Title: Plasmodium berghei phosphoglycerate mutase, putative (PBANKA_0408400)

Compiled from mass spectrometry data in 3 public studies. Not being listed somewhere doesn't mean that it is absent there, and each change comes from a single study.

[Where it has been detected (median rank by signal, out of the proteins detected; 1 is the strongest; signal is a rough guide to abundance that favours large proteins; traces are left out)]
zygotes  rank 160 of 1200 (1 study)
schizonts  rank 580 of 1800 (1 study)

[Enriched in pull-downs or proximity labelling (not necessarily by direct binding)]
mCherry-PP1c pull-down vs wild-type control pull-down — anti-RFP pull-downs from Plasmodium berghei ANKA gametocytes — 2.3× (n=5)
mCherry-PP1c pull-down vs wild-type control pull-down — anti-RFP pull-downs from Plasmodium berghei ANKA schizonts — 3.9× (n=5)